**LYPLAL1 Abhydrolase_2 domain-containing protein, Cavia porcellus [H0VHT8]**

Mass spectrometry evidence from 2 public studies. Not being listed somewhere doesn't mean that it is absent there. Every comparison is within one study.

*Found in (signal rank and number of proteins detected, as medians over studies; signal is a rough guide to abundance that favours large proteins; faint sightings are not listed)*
- retina | rank 2000 of 6600 (1 study)
- sclera | rank 3100 of 6100 (1 study)
- choroid | rank 3200 of 6700 (1 study)

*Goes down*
- left ventricle free wall of guinea pig hearts; aortic constriction plus isoproterenol heart failure vs sham control: 1.3x (n=4)